Arabidopsis thaliana At4g32680 Transmembrane protein [F4JV40]

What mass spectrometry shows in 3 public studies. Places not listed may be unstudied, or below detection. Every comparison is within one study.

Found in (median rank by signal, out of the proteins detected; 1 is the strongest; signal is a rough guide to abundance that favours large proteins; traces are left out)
• seed; rank 4800 of 7800 (1 study)
• whole plant; rank 5800 of 10000 (1 study)

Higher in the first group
• nitrogen starvation vs control with nitrogen, in atg8 nine-gene mutant, in Arabidopsis thaliana plants: 2.7× (n=4)